== PF3D7_1423400 – Uncharacterized protein in Plasmodium falciparum ==

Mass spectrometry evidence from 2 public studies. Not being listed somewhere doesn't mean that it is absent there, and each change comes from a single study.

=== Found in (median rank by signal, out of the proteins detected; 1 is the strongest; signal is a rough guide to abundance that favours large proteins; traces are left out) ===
- gametocytes  #270 of 4300 (1 study)
- cultured cells  #1100 of 4200 (1 study)

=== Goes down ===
- GD1 knockout vs wild type, day 3 [Plasmodium falciparum gametocytes in cultured human red blood cells]: 2.6-fold (n=5)
- GD1 knockout vs wild type, day 5 [Plasmodium falciparum gametocytes in cultured human red blood cells]: 2-fold (n=5)

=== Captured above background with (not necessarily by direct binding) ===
- SPM3-BirA*-GFP pull-down vs parental control pull-down [streptavidin pull-downs from Plasmodium falciparum 3D7-iGP stage III gametocytes grown in human erythrocytes]: 2.1-fold (n=3)